Title: Candida albicans SNAP receptor (orf19.5006.2)

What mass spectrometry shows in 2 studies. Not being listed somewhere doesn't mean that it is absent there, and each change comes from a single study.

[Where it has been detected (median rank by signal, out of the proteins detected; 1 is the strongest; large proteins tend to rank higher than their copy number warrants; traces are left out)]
• cultured cells: rank 1500 of 3300 (1 study)
• bone marrow-derived macrophages (Mus musculus with Candida albicans): rank 4200 of 9300 (1 study)

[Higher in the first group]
• Spider medium vs YNB minimal medium [Candida albicans SC5314 cells]: 2× (n=4)